Title: YMR226C (NADP-dependent 3-hydroxy acid dehydrogenase), Saccharomyces cerevisiae [Q05016]

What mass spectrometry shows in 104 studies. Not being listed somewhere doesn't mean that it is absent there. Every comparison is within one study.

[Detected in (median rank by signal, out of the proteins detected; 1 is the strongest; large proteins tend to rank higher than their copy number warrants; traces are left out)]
cultured cells  rank 290 of 2800 (93 studies, middle half 240 to 380)
meiotic cells  rank 310 of 2600 (1 study)
colonies  rank 550 of 2500 (1 study)
yeast bread (Triticum aestivum with Saccharomyces cerevisiae)  rank 680 of 1400 (1 study)

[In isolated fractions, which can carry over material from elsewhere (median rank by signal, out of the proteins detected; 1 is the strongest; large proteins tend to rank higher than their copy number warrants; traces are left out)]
cultured cells, cytosol  rank 220 of 2600 (1 study)
cultured cells, nucleus  rank 260 of 3300 (1 study)
cultured cells, soluble fraction  rank 260 of 2200 (4 studies, 140 to 340)
cultured cells, insoluble fraction  rank 400 of 2800 (1 study)
cultured cells, 24,000 g pellet  rank 590 of 3400 (1 study)
cultured cells, 12,000 g pellet  rank 610 of 3600 (1 study)
cultured cells, 3,000 g pellet  rank 700 of 3900 (1 study)
cultured cells, 1,000 g pellet  rank 770 of 3900 (1 study)
cultured cells, 6,000 g pellet  rank 800 of 4000 (1 study)
cultured cells, mitochondria  rank 950 of 4100 (1 study)

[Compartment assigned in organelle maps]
cytosol  yeast cells

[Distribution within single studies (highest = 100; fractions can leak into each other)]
fractions of cultured cells: whole 100, crude membranes 13, carbonate-washed membranes 11, ER membranes, Rtn1 immunoisolation 5
fractions of cultured cells: 50 kDa filter retentate 100, 100 kDa filter retentate 78, 30 kDa filter retentate 14
fractions of cultured cells: cytosol 100, 3,000 g pellet 25, 1,000 g pellet 21, 12,000 g pellet 19, down to 78,000 g pellet 7

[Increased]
24 h vs start of fermentation — Saccharomyces cerevisiae yeast cells in beer fermentation — 1.5-fold (n=2)
tunicamycin (4 h) vs untreated — wild-type Saccharomyces cerevisiae cells grown in SCD medium — 1.7-fold (n=4)
nitrogen limitation (C/N 30) vs carbon limitation — Saccharomyces cerevisiae chemostat cultures at dilution rate 0.2 per hour — 3.3-fold (n=2)
nitrogen limitation (C/N 50) vs carbon limitation — Saccharomyces cerevisiae chemostat cultures at dilution rate 0.2 per hour — 4.6-fold (n=2)
nitrogen limitation (C/N 115) vs carbon limitation — Saccharomyces cerevisiae chemostat cultures at dilution rate 0.2 per hour — 4.2-fold (n=2)
Zeocin vs untreated, in wild-type cells — chromatin fraction of alpha-factor G1-arrested Saccharomyces cerevisiae cells — 1.4-fold (n=3)
42 °C for 60 min vs 25 °C, Hsf1-depleted Msn2/4-deleted cells — Saccharomyces cerevisiae cells — 1.6-fold (n=3)
37 °C for 60 min vs 25 °C, Hsf1-depleted Msn2/4-deleted cells — Saccharomyces cerevisiae cells — 1.7-fold (n=3)
Hsf1 depletion with Msn2/Msn4 deletion vs wild type, at 37 °C for 60 min — Saccharomyces cerevisiae cells — 2.3-fold (n=3)
42 °C for 30 min vs 25 °C, Hsf1-depleted Msn2/4-deleted cells — Saccharomyces cerevisiae anchor-away strain cells — 1.6-fold (n=3)
desiccated and rehydrated soluble fraction vs total lysate — clarified lysate of Saccharomyces cerevisiae BY4742 cells from log-phase culture — 3.5-fold (n=3)
37 °C vs 23 °C in wild type — mitochondria isolated from Saccharomyces cerevisiae YPH499 cells — 2-fold (n=4)

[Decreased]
0.45 mM H2O2 (15 min) vs untreated, monosome fraction — sucrose gradient fractions of formaldehyde-crosslinked cytoplasmic extracts from Saccharomyces cerevisiae BY4741 cells — 3.2-fold (n=4)
10 mM 3-AT (15 min) vs untreated, monosome fraction — sucrose gradient fractions of formaldehyde-crosslinked cytoplasmic extracts from Saccharomyces cerevisiae BY4741 cells — 4.6-fold (n=4)
oleate vs glucose as carbon source — whole cells of Saccharomyces cerevisiae strain BY4741 — 1.7-fold (n=4)

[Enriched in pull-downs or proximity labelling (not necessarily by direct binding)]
HA-PUB1 WT pull-down vs background control pull-down — anti-HA pull-downs from Saccharomyces cerevisiae cell lysates — 4-fold (n=5)
HA-PUB1 mutant N pull-down vs background control pull-down — anti-HA pull-downs from Saccharomyces cerevisiae cell lysates — 17-fold (n=5)

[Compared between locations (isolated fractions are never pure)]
Elo3-isolated ER membranes vs whole cell lysate — Saccharomyces cerevisiae cells expressing Elo3 bait grown in SCD complete medium — 15-fold lower (n=3)
Rtn1-isolated ER membranes vs whole cell lysate — Saccharomyces cerevisiae cells expressing Rtn1 bait grown in SCD complete medium — 14-fold lower (n=3)